# Svip (Small VCP/p97-interacting protein), Mus musculus

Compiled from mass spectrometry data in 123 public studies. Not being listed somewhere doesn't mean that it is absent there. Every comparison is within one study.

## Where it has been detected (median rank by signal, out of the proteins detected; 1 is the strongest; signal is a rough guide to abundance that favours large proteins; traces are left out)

- astrocytes | rank 850 of 6200 (1 study)
- sciatic nerve | rank 1300 of 6400 (5 studies, 180 to 2200)
- hypothalamus | rank 1400 of 6000 (7 studies, 1100 to 2100)
- full-grown oocytes | rank 1300 of 4200 (1 study)
- cerebellum | rank 1700 of 6000 (5 studies, 430 to 2800)
- dentate gyrus | rank 1300 of 3800 (2 studies, 830 to 1800)
- mini-oocytes | rank 1800 of 6000 (1 study)
- peripheral nerve | rank 1300 of 2900 (1 study)
- hematopoietic progenitor cells | rank 2000 of 6600 (1 study)
- hippocampus | rank 1800 of 5100 (18 studies, middle half 1400 to 2300)
- spinal cord | rank 1500 of 3400 (4 studies, 380 to 2200)
- dorsal root ganglion | rank 2600 of 8800 (2 studies, 2500 to 2600)
- cortex | rank 2100 of 5400 (2 studies, 1300 to 2900)
- ventral tegmental area | rank 1700 of 3200 (1 study)
- cerebral cortex | rank 2600 of 6500 (8 studies, middle half 2000 to 3000)
- brain | rank 2500 of 6000 (24 studies, middle half 2100 to 3400)
- pancreatic islets | rank 2700 of 7200 (2 studies)
- femur | rank 2700 of 6200 (1 study)
- gastrocnemius muscle | rank 2200 of 4100 (3 studies, 2000 to 2600)
- microglia | rank 3200 of 6300 (3 studies, 2600 to 3800)
- pancreas | rank 3500 of 7400 (2 studies, 2800 to 4100)
- spermatocytes | rank 3400 of 7000 (1 study)
- corpus callosum | rank 2900 of 5100 (2 studies, 2400 to 3400)
- striatum | rank 3100 of 5700 (5 studies, 1400 to 4300)
- brown adipose tissue | rank 3300 of 6000 (2 studies, 3100 to 3500)
- colon epithelial cells | rank 2900 of 4700 (1 study)
- pancreatic cancer cells | rank 3700 of 7100 (1 study)
- heart | rank 3300 of 5500 (3 studies, 2700 to 3600)
- right ventricle | rank 3100 of 4800 (2 studies, 2800 to 3400)
- spleen | rank 4100 of 8300 (2 studies, 4000 to 4200)
- pelvis | rank 3500 of 6100 (1 study)
- round spermatids | rank 3900 of 7000 (1 study)
- forearm bone | rank 3900 of 6400 (1 study)
- kidney | rank 4000 of 6700 (5 studies, 2900 to 6800)
- liver | rank 4200 of 7200 (2 studies, 3600 to 4800)
- skeletal muscle | rank 3900 of 6200 (2 studies, 2600 to 5200)
- blood myeloid cells | rank 3800 of 6000 (1 study)
- subcutaneous white adipose tissue | rank 4200 of 7100 (2 studies, 4100 to 4300)
- prefrontal cortex | rank 4000 of 6300 (2 studies, 3900 to 4000)
- intestine | rank 4500 of 8000 (1 study)
- kidney tubules | rank 3900 of 6100 (2 studies, 3900 to 4000)
- lung | rank 4400 of 7400 (4 studies, 4200 to 5500)
- MIN6 cells | rank 4800 of 8300 (1 study)
- gonadal adipose tissue | rank 4300 of 6400 (1 study)
- spermatogonia | rank 4700 of 7300 (1 study)
- glomeruli | rank 5600 of 9700 (1 study)
- gonadal white adipocytes | rank 5000 of 7600 (1 study)
- stomach | rank 5000 of 7400 (2 studies, 5000 to 5100)
- large intestine | rank 5000 of 7300 (1 study)
- thalamus | rank 5600 of 8800 (1 study)

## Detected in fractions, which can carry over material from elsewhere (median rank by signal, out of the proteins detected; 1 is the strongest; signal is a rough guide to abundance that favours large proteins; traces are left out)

- sciatic nerve, myelin | rank 48 of 1000 (1 study)
- hippocampus, synaptosomes | rank 1200 of 5000 (1 study)

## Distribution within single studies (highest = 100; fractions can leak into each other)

- brain 100, kidney 17, liver 11
- brain 100, skeletal muscle 22, lung 19, subcutaneous white adipose tissue 17, down to kidney 9
- sciatic nerve 100, dorsal spinal cord 42, dorsal root ganglion 40

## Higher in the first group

- 4 weeks vs 1 week of age — brain of C57BL/6J mice — 3.2-fold (n=9)
- CCDC134 knockout vs control sgRen — Hoxb8-immortalized myeloid progenitors from C57BL/6 mice differentiated into macrophages in culture — 1.6-fold (n=4)
- high-fat diet-induced obesity vs chow-fed control — inguinal white adipose tissue of adult male C57BL/6J mice — 2.7-fold (n=5)
- IL-4 vs untreated — cultured primary mouse mast cells — 1.9-fold (n=4)
- IgE and IL-4 vs untreated — cultured primary mouse mast cells — 2.6-fold (n=4)
- 14-week-old vs 4-week-old females — sciatic nerve of C57BL/6J mice — 2.5-fold (n=3)
- cold (5 °C) vs thermoneutral (30 °C), 3 weeks — subcutaneous white adipose tissue of male C57BL/6J mice — 1.5-fold (n=5)

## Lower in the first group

- GATA-2 -77 enhancer mutant vs wild type — FACS-sorted blood progenitor cells from mice — 2.8-fold (n=3)
- Compound 27 Elovl1 inhibitor (5 days) vs vehicle — cytoplasmic fraction of bone marrow cells from INR leukemic mice co-cultured with bone marrow endothelial cells — 2.9-fold (n=3)
- Compound 27 Elovl1 inhibitor (7 days) vs vehicle — membrane fraction of bone marrow cells from INR leukemic mice co-cultured with bone marrow endothelial cells — 4.2-fold (n=3)
- germline Ucp1 knockout vs wild type — brown adipose tissue of adult mice — 1.5-fold (n=8)
- AML1-ETO-driven vs MLL-AF9-driven leukemia — leukemia stem cell-enriched GFP+Kit+ bone marrow cells from mice transplanted with LSK cells transduced with an oncogene — 3.7-fold (n=4)
- IgE and IL-33 vs untreated — cultured primary mouse mast cells — 1.7-fold (n=4)
- 4F mini-oocytes (day 21) vs in vivo fully grown oocytes — oocyte-like cells (mini-oocytes) induced in culture from mouse embryonic stem cells vs fully grown oocytes collected from ovaries of mice — 1.6-fold (n=3)
- 8F mini-oocytes (day 21) vs in vivo fully grown oocytes — oocyte-like cells (mini-oocytes) induced in culture from mouse embryonic stem cells vs fully grown oocytes collected from ovaries of mice — 1.5-fold (n=3)
- cerulein-induced acute pancreatitis vs sham — pancreas of mice — 1.6-fold (n=6)
- 24 h 2D culture of primary hepatocytes vs whole liver — primary hepatocytes isolated from liver of adult male C57BL/6NTac mice and 2D-cultured vs liver of adult male C57BL/6NTac mice — quantified only in Liver (n=8)
- Pkp2 conditional knockout vs control — right ventricle of mice — 1.7-fold (n=5)
- spared nerve injury vs sham surgery, 14 days after — sciatic nerve of 4-week-old male mice — 2.3-fold (n=6)
- high-pain neuromas vs uninjured intact nerves — sciatic nerve tissue of adult mice — 1.4-fold (n=6)
- 4 weeks vs 1 week of age — spleen of C57BL/6J mice — 1.8-fold (n=10)
- 8 weeks vs 4 weeks of age — spleen of C57BL/6J mice — 1.6-fold (n=10)

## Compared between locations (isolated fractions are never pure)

- kidney vs brain — Mus musculus — 6.1-fold lower (n=2)
- liver vs brain — Mus musculus — 9.2-fold lower (n=2)
- nucleus vs whole cell input — mouse neural stem cells — 2.3-fold lower (n=4)